aroQ1 – 3-dehydroquinate dehydratase 1 in Pseudomonas putida [Q88QD4]

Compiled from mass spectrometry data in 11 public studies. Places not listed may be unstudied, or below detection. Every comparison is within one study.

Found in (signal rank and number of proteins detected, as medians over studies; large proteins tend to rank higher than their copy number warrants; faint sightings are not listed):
• cultured cells  no. 1000 of 1900 (11 studies, middle half 910 to 1100)

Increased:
• Pseudomonas putida KT2440 engineered strain 2595; 48 h vs 8 h in tubes: quantified only in tube 48 h (n=3)
• Pseudomonas putida KT2440 cells in early exponential growth; 0.2 mM NaF vs no NaF in crcB deletion: 2x (n=3)

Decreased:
• Pseudomonas putida KT2440 CRISPRi strains engineered for isoprenol production; CRISPRi PP_0751+PP_4191 vs control strain: 2.7x (n=3)